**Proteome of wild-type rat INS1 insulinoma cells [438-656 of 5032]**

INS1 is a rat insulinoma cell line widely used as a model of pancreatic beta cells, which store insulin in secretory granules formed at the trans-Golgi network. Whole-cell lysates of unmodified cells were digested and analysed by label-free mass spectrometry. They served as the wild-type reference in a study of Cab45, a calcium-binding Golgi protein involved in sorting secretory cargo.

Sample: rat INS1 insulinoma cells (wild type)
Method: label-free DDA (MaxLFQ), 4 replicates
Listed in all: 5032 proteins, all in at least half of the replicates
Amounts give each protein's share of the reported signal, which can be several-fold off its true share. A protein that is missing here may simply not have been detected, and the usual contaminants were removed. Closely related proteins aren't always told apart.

| rank | gene name | protein id | protein | abundance (%) |
| --- | --- | --- | --- | --- |
| 438 | Bclaf1 | B1WC16 | BCL2-associated transcription factor 1, isoform CRA_a | 0.045 |
| 439 | H3-3b | P84245 | Histone H3.3 | 0.045 |
| 440 | Eif3g | Q5RK09 | Eukaryotic translation initiation factor 3 subunit G | 0.045 |
| 441 | Fkbp1a | Q62658 | Peptidyl-prolyl cis-trans isomerase FKBP1A | 0.045 |
| 442 | Rps10 | P63326 | Small ribosomal subunit protein eS10 | 0.045 |
| 443 | Nudt11 | D3ZYH3 | Diphosphoinositol polyphosphate phosphohydrolase 3-alpha | 0.045 |
| 444 | Atp5po | Q06647 | ATP synthase peripheral stalk subunit OSCP, mitochondrial | 0.045 |
| 445 | Wdr1 | Q5RKI0 | WD repeat-containing protein 1 | 0.045 |
| 446 | Psma5 | P34064 | Proteasome subunit alpha type-5 | 0.045 |
| 447 | Eftud2 | F1LM66 | 116 kDa U5 small nuclear ribonucleoprotein component | 0.045 |
| 448 | Aacs | Q9JMI1 | Acetoacetyl-CoA synthetase | 0.045 |
| 449 | Rpl34 | P11250 | Large ribosomal subunit protein eL34 | 0.045 |
| 450 | Pdlim1 | P52944 | PDZ and LIM domain protein 1 | 0.045 |
| 451 | Cnbp | P62634 | CCHC-type zinc finger nucleic acid binding protein | 0.045 |
| 452 | Ckmt1 | P25809 | Creatine kinase U-type, mitochondrial | 0.045 |
| 453 | Prps1 | P60892 | Ribose-phosphate pyrophosphokinase 1 | 0.044 |
| 454 | Myh10 | Q9JLT0 | Myosin-10 | 0.044 |
| 455 | Srsf4 | G3V798 | Serine and arginine rich splicing factor 4 | 0.044 |
| 456 | Thrap3 | Q5M7V8 | Thyroid hormone receptor-associated protein 3 | 0.044 |
| 457 | Atp2b1 | P11505 | Plasma membrane calcium-transporting ATPase 1 | 0.044 |
| 458 | Syncrip | M0R735 | Heterogeneous nuclear ribonucleoprotein Q | 0.044 |
| 459 | Cmpk1 | Q4KM73 | UMP-CMP kinase | 0.044 |
| 460 | Psmd3 | Q5U2S7 |  | 0.044 |
| 461 | Ppm1g | F1LNI5 | Protein phosphatase 1G | 0.043 |
| 462 | A0A0G2JY07 | A0A0G2JY07 |  | 0.043 |
| 463 | Smc2 | D4A5Q2 | Structural maintenance of chromosomes protein | 0.043 |
| 464 | Rpl35a | P04646 | Large ribosomal subunit protein eL33 | 0.043 |
| 465 | Rab7a | P09527 | Ras-related protein Rab-7a | 0.043 |
| 466 | Nap1l4 | Q5U2Z3 | Nucleosome assembly protein 1-like 4 | 0.043 |
| 467 | Ccdc47 | Q5U2X6 | PAT complex subunit CCDC47 | 0.043 |
| 468 | Map4 | A0A0G2JW88 | Microtubule-associated protein | 0.043 |
| 469 | Dpp3 | O55096 | Dipeptidyl peptidase 3 | 0.043 |
| 470 | Gclc | P19468 | Glutamate--cysteine ligase catalytic subunit | 0.043 |
| 471 | Rps15a | P62246 | Small ribosomal subunit protein uS8 | 0.042 |
| 472 | Prdx4 | Q9Z0V5 | Peroxiredoxin-4 | 0.042 |
| 473 | Rhoa | P61589 | Transforming protein RhoA | 0.042 |
| 474 | Smarca5 | F1LNL2 |  | 0.042 |
| 475 | Psmd11 | F1LMZ8 | 26S proteasome non-ATPase regulatory subunit 11 | 0.042 |
| 476 | Mcm2 | D3ZP96 | DNA helicase | 0.042 |
| 477 | Smc4 | F1MAD9 | Structural maintenance of chromosomes protein | 0.042 |
| 478 | Uqcrc2 | P32551 | Cytochrome b-c1 complex subunit 2, mitochondrial | 0.042 |
| 479 | Pls1 | A0A0G2QC04 | Plastin 1 | 0.042 |
| 480 | Cbx5 | B2RYU7 | Cbx5 protein | 0.042 |
| 481 | Afg3l2 | F1LN92 | AFG3 like matrix AAA peptidase subunit 2 | 0.042 |
| 482 | Nars1 | F1LPV0 | Asparagine--tRNA ligase, cytoplasmic | 0.042 |
| 483 | Suox | G3V6R5 | Sulfite oxidase, mitochondrial | 0.042 |
| 484 | Psmc6 | G3V6W6 | 26S proteasome regulatory subunit 10B | 0.042 |
| 485 | Ivd | P12007 | Isovaleryl-CoA dehydrogenase, mitochondrial | 0.042 |
| 486 | Mvp | A0A140TAE0 | Major vault protein | 0.042 |
| 487 | Ddost | Q641Y0 | Dolichyl-diphosphooligosaccharide--protein glycosyltransferase 48 kDa subunit | 0.041 |
| 488 | Paics | P51583 | Bifunctional phosphoribosylaminoimidazole carboxylase/phosphoribosylaminoimidazole succinocarboxamide synthetase | 0.041 |
| 489 | Dst | D3ZC56 | Dystonin | 0.041 |
| 490 | Mtch2 | A0A0G2K459 | Mitochondrial carrier 2 | 0.041 |
| 491 | Pgm1 | P38652 | Phosphoglucomutase-1 | 0.041 |
| 492 | Eif2s3/Eif2s3y | P81795 | Eukaryotic translation initiation factor 2 subunit 3, X-linked | 0.041 |
| 493 | Uba2 | F1LS72 | SUMO-activating enzyme subunit 2 | 0.041 |
| 494 | Khdrbs1 | Q91V33 | KH domain-containing, RNA-binding, signal transduction-associated protein 1 | 0.041 |
| 495 | Acadm | P08503 | Medium-chain specific acyl-CoA dehydrogenase, mitochondrial | 0.04 |
| 496 | Slc3a2 | Q794F9 | Amino acid transporter heavy chain SLC3A2 | 0.04 |
| 497 | Dhx15 | D3ZD97 | RNA helicase | 0.04 |
| 498 | Tubb3 | Q4QRB4 | Tubulin beta-3 chain | 0.04 |
| 499 | Eif5b | B2GUV7 | Eukaryotic translation initiation factor 5B | 0.04 |
| 500 | Psma2 | P17220 | Proteasome subunit alpha type-2 | 0.04 |
| 501 | Dars1 | P15178 | Aspartate--tRNA ligase, cytoplasmic | 0.04 |
| 502 | Actr1a | P85515 | Alpha-centractin | 0.04 |
| 503 | Nln | P42676 | Neurolysin, mitochondrial | 0.04 |
| 504 | Ipo5 | D4A781 | Importin 5 | 0.04 |
| 505 | Cad | D4A8A0 | Multifunctional protein CAD | 0.04 |
| 506 | Pitrm1 | A0A0G2K6D5 | Presequence protease, mitochondrial | 0.04 |
| 507 | Isyna1 | Q6AYK3 | Inositol-3-phosphate synthase 1 | 0.04 |
| 508 | Ndufs1 | Q66HF1 | NADH-ubiquinone oxidoreductase 75 kDa subunit, mitochondrial | 0.04 |
| 509 | Macf1 | D3ZHV2 | Microtubule-actin cross-linking factor 1 | 0.04 |
| 510 | Metap2 | P38062 | Methionine aminopeptidase 2 | 0.039 |
| 511 | Ubap2l | E9PTR4 |  | 0.039 |
| 512 | Rbm3 | Q925G0 | RNA-binding protein 3 | 0.039 |
| 513 | Psat1 | A0A0G2K931 | Phosphoserine aminotransferase | 0.039 |
| 514 | Rbm39 | Q5BJP4 | RNA-binding protein 39 | 0.039 |
| 515 | Septin9 | F1LN75 | Septin 9 | 0.039 |
| 516 | Nop58 | Q9QZ86 | Nucleolar protein 58 | 0.039 |
| 517 | Tomm70 | Q75Q39 | Mitochondrial import receptor subunit TOM70 | 0.039 |
| 518 | Srsf5 | Q09167 | Serine/arginine-rich splicing factor 5 | 0.039 |
| 519 | Lrrc47 | F1LT49 | Leucine rich repeat containing 47 | 0.038 |
| 520 | Myo1d | Q63357 | Unconventional myosin-Id | 0.038 |
| 521 | Acat2 | Q5XI22 | Acetyl-CoA acetyltransferase, cytosolic | 0.038 |
| 522 | Cyb5r3 | P20070 | NADH-cytochrome b5 reductase 3 | 0.038 |
| 523 | Top2a | A0A0G2JWP8 | DNA topoisomerase 2 | 0.038 |
| 524 | Csde1 | P18395 | Cold shock domain-containing protein E1 | 0.038 |
| 525 | Actr3 | Q4V7C7 | Actin-related protein 3 | 0.038 |
| 526 | Septin7 | Q9WVC0 | Septin-7 | 0.037 |
| 527 | Snx2 | B2RYP4 | Sorting nexin-2 | 0.037 |
| 528 | Psmc3 | Q63569 | 26S proteasome regulatory subunit 6A | 0.037 |
| 529 | Api5 | B1WC49 | Apoptosis inhibitor 5 | 0.037 |
| 530 | Luc7l2 | B2RYP6 | RNA-binding protein Luc7-like | 0.037 |
| 531 | Sord | P27867 | Sorbitol dehydrogenase | 0.037 |
| 532 | Rpl27a | P18445 | Large ribosomal subunit protein uL15 | 0.037 |
| 533 | Psmd1 | O88761 | 26S proteasome non-ATPase regulatory subunit 1 | 0.037 |
| 534 | Cdc5l | O08837 | Cell division cycle 5-like protein | 0.037 |
| 535 | Snx5 | B1H267 | Sorting nexin-5 | 0.037 |
| 536 | Copg1 | Q4AEF8 | Coatomer subunit gamma-1 | 0.037 |
| 537 | Mat2a | P18298 | S-adenosylmethionine synthase isoform type-2 | 0.037 |
| 538 | Psmc5 | P62198 | 26S proteasome regulatory subunit 8 | 0.037 |
| 539 | Strap | Q5XIG8 | Serine-threonine kinase receptor-associated protein | 0.037 |
| 540 | Psmb2 | P40307 | Proteasome subunit beta type-2 | 0.037 |
| 541 | Rab14 | P61107 | Ras-related protein Rab-14 | 0.037 |
| 542 | Fsd1l | A0A0G2JZ60 | Fibronectin type III and SPRY domain containing 1-like | 0.037 |
| 543 | U2af2 | F2Z3T9 | Splicing factor U2AF subunit | 0.037 |
| 544 | Eif3c | B5DFC8 | Eukaryotic translation initiation factor 3 subunit C | 0.037 |
| 545 | Hmgn5 | B4F777 | High mobility group nucleosome-binding domain-containing protein 5 | 0.037 |
| 546 | Gsto1 | Q9Z339 | Glutathione S-transferase omega-1 | 0.037 |
| 547 | Rps12 | P63324 | Small ribosomal subunit protein eS12 | 0.037 |
| 548 | Rps27 | Q71TY3 | Small ribosomal subunit protein eS27 | 0.037 |
| 549 | Aco1 | Q63270 | Cytoplasmic aconitate hydratase | 0.036 |
| 550 | Kars1 | Q5XIM7 | Lysine--tRNA ligase | 0.036 |
| 551 | Bin1 | O08839 | Myc box-dependent-interacting protein 1 | 0.036 |
| 552 | Uso1 | P41542 | General vesicular transport factor p115 | 0.036 |
| 553 | Hp1bp3 | Q6P747 | Heterochromatin protein 1-binding protein 3 | 0.036 |
| 554 | Eif3j | A0JPM9 | Eukaryotic translation initiation factor 3 subunit J | 0.036 |
| 555 | Xpnpep1 | O54975 | Xaa-Pro aminopeptidase 1 | 0.036 |
| 556 | Sf3b3 | E9PT66 | Splicing factor 3B subunit 3 | 0.036 |
| 557 | Cox4i1 | P10888 | Cytochrome c oxidase subunit 4 isoform 1, mitochondrial | 0.036 |
| 558 | Aldh7a1 | Q64057 | Alpha-aminoadipic semialdehyde dehydrogenase | 0.036 |
| 559 | Rab3a | P63012 | Ras-related protein Rab-3A | 0.036 |
| 560 | Atad1 | Q505J9 | Outer mitochondrial transmembrane helix translocase | 0.035 |
| 561 | Lmnb2 | D3ZLC1 | Lamin B2 | 0.035 |
| 562 | Tpt1 | P63029 | Translationally-controlled tumor protein | 0.035 |
| 563 | Pir | Q5M827 | Pirin | 0.035 |
| 564 | Iars1 | F1LS86 | Isoleucine--tRNA ligase, cytoplasmic | 0.035 |
| 565 | Capza1 | B2GUZ5 | F-actin-capping protein subunit alpha-1 | 0.035 |
| 566 | Pura | F1LPS8 |  | 0.035 |
| 567 | Rab2a | F1LP82 | small monomeric GTPase | 0.035 |
| 568 | Naca | B2RYX0 | Naca protein | 0.035 |
| 569 | Fkbp3 | G3V6L9 | Peptidyl-prolyl cis-trans isomerase | 0.035 |
| 570 | Pfkp | P47860 | ATP-dependent 6-phosphofructokinase, platelet type | 0.035 |
| 571 | Sf3b1 | G3V7T6 | Splicing factor 3B subunit 1 | 0.034 |
| 572 | Cpt2 | P18886 | Carnitine O-palmitoyltransferase 2, mitochondrial | 0.034 |
| 573 | Timm44 | O35094 | Mitochondrial import inner membrane translocase subunit TIM44 | 0.034 |
| 574 | Fxr2 | B1H2A6 | Fxr2 protein | 0.034 |
| 575 | Maob | P19643 | Amine oxidase [flavin-containing] B | 0.034 |
| 576 | Prkaca | P27791 | cAMP-dependent protein kinase catalytic subunit alpha | 0.034 |
| 577 | Dpysl5 | Q9JHU0 | Dihydropyrimidinase-related protein 5 | 0.034 |
| 578 | Sf3a3 | Q4KLI7 | Splicing factor 3a, subunit 3 | 0.034 |
| 579 | Srsf10 | Q4KM38 | Serine/arginine-rich splicing factor 10 | 0.034 |
| 580 | Ptms | P04550 | Parathymosin | 0.034 |
| 581 | Cyb5b | P04166 | Cytochrome b5 type B | 0.034 |
| 582 | Ddx46 | Q62780 | Probable ATP-dependent RNA helicase DDX46 | 0.034 |
| 583 | Pdf | F1LVY9 | Peptide deformylase | 0.034 |
| 584 | Myl6 | Q64119 | Myosin light polypeptide 6 | 0.034 |
| 585 | Lman2 | B0BNG3 | Lman2 protein | 0.034 |
| 586 | Gtf2i | Q5U2Y1 | General transcription factor II-I | 0.033 |
| 587 | Atp6v0a1 | P25286 | V-type proton ATPase 116 kDa subunit a 1 | 0.033 |
| 588 | Sae1 | Q6AXQ0 | SUMO-activating enzyme subunit 1 | 0.033 |
| 589 | Rpl37a | P61515 | Large ribosomal subunit protein eL43 | 0.033 |
| 590 | Ap2b1 | P62944 | AP-2 complex subunit beta | 0.033 |
| 591 | Ptprn2 | Q63475 | Receptor-type tyrosine-protein phosphatase N2 | 0.033 |
| 592 | Tars1 | Q5XHY5 | Threonine--tRNA ligase 1, cytoplasmic | 0.033 |
| 593 | Eif3d | Q6AYK8 | Eukaryotic translation initiation factor 3 subunit D | 0.033 |
| 594 | Capzb | Q5XI32 | F-actin-capping protein subunit beta | 0.033 |
| 595 | Fubp3 | G3V829 | Far upstream element binding protein 3 | 0.033 |
| 596 | Srsf2 | Q6PDU1 | Serine/arginine-rich splicing factor 2 | 0.033 |
| 597 | Atp6v1e1 | Q6PCU2 | V-type proton ATPase subunit E 1 | 0.033 |
| 598 | Rab1b | P10536 | Ras-related protein Rab-1B | 0.033 |
| 599 | Hars1 | Q4QQV4 | Histidine--tRNA ligase, cytoplasmic | 0.033 |
| 600 | Me1 | A0A0G2K1S6 | Malic enzyme | 0.033 |
| 601 | Rpl30 | P62890 | Large ribosomal subunit protein eL30 | 0.032 |
| 602 | Cndp2 | Q6Q0N1 | Cytosolic non-specific dipeptidase | 0.032 |
| 603 | Psip1 | Q812D1 | PC4 and SFRS1-interacting protein | 0.032 |
| 604 | Xrn2 | D4A914 | 5'-3' exoribonuclease | 0.032 |
| 605 | Pdhb | P49432 | Pyruvate dehydrogenase E1 component subunit beta, mitochondrial | 0.032 |
| 606 | Opa1 | Q2TA68 | Dynamin-like GTPase OPA1, mitochondrial | 0.032 |
| 607 | Hsd17b4 | P97852 | Peroxisomal multifunctional enzyme type 2 | 0.032 |
| 608 | Nudc | Q63525 | Nuclear migration protein nudC | 0.032 |
| 609 | Clip2 | O55156 | CAP-Gly domain-containing linker protein 2 | 0.032 |
| 610 | Stoml2 | Q4FZT0 | Stomatin-like protein 2, mitochondrial | 0.032 |
| 611 | Slk | G3V7I8 | non-specific serine/threonine protein kinase | 0.032 |
| 612 | Ppid | Q6DGG0 | Peptidyl-prolyl cis-trans isomerase D | 0.032 |
| 613 | Nap1l1 | Q9Z2G8 | Nucleosome assembly protein 1-like 1 | 0.032 |
| 614 | Gart | G3V918 | Trifunctional purine biosynthetic protein adenosine-3 | 0.031 |
| 615 | Eif2s1 | P68101 | Eukaryotic translation initiation factor 2 subunit 1 | 0.031 |
| 616 | Vps35 | G3V8A5 | Vacuolar protein sorting-associated protein 35 | 0.031 |
| 617 | Lyst | A0A0G2K5V4 | Lysosomal trafficking regulator | 0.031 |
| 618 | Acaa1a/Acaa1b | P21775 | 3-ketoacyl-CoA thiolase A, peroxisomal | 0.031 |
| 619 | Mthfd1l | B2GUZ3 | Monofunctional C1-tetrahydrofolate synthase, mitochondrial | 0.031 |
| 620 | Dnm2 | A0A0A0MY48 | dynamin GTPase | 0.031 |
| 621 | Prdx5 | Q9R063 | Peroxiredoxin-5, mitochondrial | 0.031 |
| 622 | Clic1 | Q6MG61 | Chloride intracellular channel protein 1 | 0.031 |
| 623 | Hnrnpdl | Q3SWU3 | Heterogeneous nuclear ribonucleoprotein D-like | 0.031 |
| 624 | Pck2 | F1LQJ7 | Phosphoenolpyruvate carboxykinase [GTP], mitochondrial | 0.031 |
| 625 | Clint1 | Q6DGF2 | Enthoprotin | 0.031 |
| 626 | Fkbp5 | Q5U2T9 |  | 0.031 |
| 627 | Metap1 | D3ZE72 | Methionine aminopeptidase 1 | 0.031 |
| 628 | Pfkm | P47858 | ATP-dependent 6-phosphofructokinase, muscle type | 0.031 |
| 629 | Nsf | Q9QUL6 | Vesicle-fusing ATPase | 0.031 |
| 630 | Ptges3 | P83868 | Prostaglandin E synthase 3 | 0.031 |
| 631 | Pdcd11 | D3ZNI3 | Protein RRP5 homolog | 0.031 |
| 632 | Dpp7 | Q9EPB1 | Dipeptidyl peptidase 2 | 0.031 |
| 633 | Eif1ax | B5DF60 | Eukaryotic translation initiation factor 4C | 0.03 |
| 634 | Man2b1 | Q6P762 | Alpha-mannosidase | 0.03 |
| 635 | Pabpc4 | G3V9N0 | Polyadenylate-binding protein | 0.03 |
| 636 | Fkbp2 | D3ZZR9 | Peptidyl-prolyl cis-trans isomerase | 0.03 |
| 637 | Rab10 | Q5RKJ9 | small monomeric GTPase | 0.03 |
| 638 | Hnrnph2 | Q6AY09 | Heterogeneous nuclear ribonucleoprotein H2 | 0.03 |
| 639 | Smarcc2 | D4A510 | SWI/SNF related, matrix associated, actin dependent regulator of chromatin, subfamily c, member 2 | 0.03 |
| 640 | Impdh2 | E9PU28 | Inosine-5'-monophosphate dehydrogenase 2 | 0.03 |
| 641 | Plpbp | D3ZCA0 | Pyridoxal phosphate homeostasis protein | 0.03 |
| 642 | Sf1 | F1LSC3 | Splicing factor 1 | 0.03 |
| 643 | Copb1 | P23514 | Coatomer subunit beta | 0.03 |
| 644 | Mapk1 | P63086 | Mitogen-activated protein kinase 1 | 0.03 |
| 645 | Dync1i2 | Q62871 | Cytoplasmic dynein 1 intermediate chain 2 | 0.03 |
| 646 | Coro1b | O89046 | Coronin-1B | 0.03 |
| 647 | Ywhaq | P68255 | 14-3-3 protein theta | 0.03 |
| 648 | Pds5b | Q6TRW4 | Sister chromatid cohesion protein PDS5 homolog B | 0.029 |
| 649 | Iah1 | Q711G3 | Isoamyl acetate-hydrolyzing esterase 1 homolog | 0.029 |
| 650 | Sarnp | Q498U4 | SAP domain-containing ribonucleoprotein | 0.029 |
| 651 | Eif4e | P63074 | Eukaryotic translation initiation factor 4E | 0.029 |
| 652 | Gfm1 | Q07803 | Elongation factor G, mitochondrial | 0.029 |
| 653 | Hdac1 | Q4QQW4 | Histone deacetylase 1 | 0.029 |
| 654 | Acadl | P15650 | Long-chain specific acyl-CoA dehydrogenase, mitochondrial | 0.029 |
| 655 | Supt16h | D4A4J0 | FACT complex subunit | 0.029 |
| 656 | P56571 | P56571 | ES1 protein homolog, mitochondrial | 0.029 |